NDUFA9 – NADH:ubiquinone oxidoreductase subunit A9, Sus scrofa [A0A287AE88]

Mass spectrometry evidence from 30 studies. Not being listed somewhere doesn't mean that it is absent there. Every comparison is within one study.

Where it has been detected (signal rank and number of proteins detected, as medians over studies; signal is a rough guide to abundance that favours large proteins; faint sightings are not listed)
• heart	#140 of 2400 (1 study)
• heart	#140 of 1400 (1 study)
• heart left ventricle	#200 of 2400 (2 studies, 150 to 250)
• caudate nucleus	#390 of 5100 (1 study)
• proximal colon	#320 of 3500 (1 study)
• anterior pituitary cells	#460 of 6400 (1 study)
• kidney	#350 of 3300 (1 study)
• longissimus dorsi muscle	#440 of 5100 (1 study)
• cecum	#390 of 3500 (1 study)
• skeletal muscle	#300 of 1900 (2 studies, 260 to 340)
• stomach fundus	#350 of 2400 (1 study)
• cerebral cortex	#500 of 4600 (1 study)
• sperm	#300 of 1500 (2 studies, 210 to 400)
• sperm	#340 of 1700 (1 study)
• ileum	#560 of 3300 (1 study)
• stomach pylorus	#540 of 3000 (1 study)
• distal colon	#610 of 3200 (1 study)
• jejunum	#690 of 3500 (1 study)
• duodenum	#810 of 3500 (1 study)
• liver	#850 of 3700 (2 studies, 800 to 910)
• granulosa cells	#900 of 3700 (2 studies, 590 to 1200)
• pancreatic ductal organoids	#1600 of 8300 (1 study)
• oocytes	#740 of 1700 (1 study)
• pancreas	#1500 of 6500 (2 studies, 950 to 2100)
• IPEC-J2 cells (Sus scrofa with Salmonella enterica)	#880 of 2100 (1 study)
• glomerulus	#720 of 1400 (1 study)
• breast	#980 of 2200 (1 study)
• artery	#1000 of 2100 (1 study)
• lung	#1600 of 4200 (2 studies, 1500 to 1700)
• lung upper lobe	#1500 of 2900 (1 study)
• fermented sausage (Sus scrofa with Lactococcus lactis)	#1300 of 1900 (1 study)
• lung lower lobe	#1700 of 3200 (1 study)
• IPEC-J2 cells	#1300 of 2000 (1 study)
• airway leukocytes	#1500 of 2400 (1 study)
• lung	#2100 of 4600 (1 study)

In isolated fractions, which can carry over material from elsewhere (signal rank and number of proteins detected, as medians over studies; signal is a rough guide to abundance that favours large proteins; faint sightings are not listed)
• gastric parietal cells, tubulovesicles	#660 of 2400 (1 study)
• gastric parietal cells, stimulation-associated vesicles	#710 of 2400 (1 study)

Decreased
• Duchenne muscular dystrophy model (DMD exon 52 deletion) vs wild type, in skeletal muscle (tibialis cranialis) of 3.5-month-old pigs: 2.1x (n=3)